Chlamydomonas reinhardtii CHLRE_12g488850v5 (Clathrin adaptor alpha/beta/gamma-adaptin appendage Ig-like subdomain domain-containing protein)

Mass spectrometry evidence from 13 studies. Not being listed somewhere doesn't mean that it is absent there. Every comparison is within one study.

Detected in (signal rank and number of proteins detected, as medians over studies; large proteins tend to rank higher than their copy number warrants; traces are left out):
cultured cells — rank 1000 of 2600 (12 studies, middle half 860 to 1300)

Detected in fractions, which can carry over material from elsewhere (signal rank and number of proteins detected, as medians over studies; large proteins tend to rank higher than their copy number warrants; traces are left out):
cultured cells, membranes — rank 520 of 1800 (1 study)

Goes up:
Chlamydomonas reinhardtii CC-4349 cells grown photoautotrophically; very low CO2 (24 h) vs high CO2, in wild type: 1.6x (n=6)